== Glycine max GLYMA_07G112000, 16 kDa subunit of oxygen evolving system of photosystem II ==

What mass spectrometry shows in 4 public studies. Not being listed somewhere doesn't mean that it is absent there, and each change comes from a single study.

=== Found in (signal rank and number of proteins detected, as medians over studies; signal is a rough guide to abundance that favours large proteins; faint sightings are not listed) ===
leaf [rank 16 of 1800 (3 studies, 3 to 26)]
leaf (Glycine max with Tetranychus urticae) [rank 20 of 840 (1 study)]
root [rank 970 of 5500 (1 study)]